## SpoIIE family protein phosphatase (SCO0767), Streptomyces coelicolor

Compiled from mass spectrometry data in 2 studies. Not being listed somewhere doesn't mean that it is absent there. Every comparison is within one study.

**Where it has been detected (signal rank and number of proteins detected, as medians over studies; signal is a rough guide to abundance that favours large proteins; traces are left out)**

cultured cells | rank 1100 of 2100 (2 studies, 990 to 1200)

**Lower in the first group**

Streptomyces coelicolor colonies grown on SFM agar | strain 2H1I vs wild type | 2.8× (n=3)
Streptomyces coelicolor colonies grown on SFM agar | strain 8H1B vs wild type | 1.5× (n=3)
Streptomyces coelicolor colonies grown on SFM agar | strain 9H1B vs wild type | 1.6× (n=3)